# I79_010238, Superkiller viralicidic activity 2-like 2 in Cricetulus griseus [G3HHX7]

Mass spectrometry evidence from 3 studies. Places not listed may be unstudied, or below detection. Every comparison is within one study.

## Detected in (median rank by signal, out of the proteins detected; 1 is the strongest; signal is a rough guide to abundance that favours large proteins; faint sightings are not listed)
• CHO-K1GS cells	#570 of 4700 (1 study)
• CHO-K1 cells	#1100 of 4400 (3 studies, 690 to 1200)

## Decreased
• non-antibody-producing CHO-K1GS cells grown in shake-flask culture; stationary phase (168 h) vs exponential growth phase (96 h): 1.7-fold (n=4)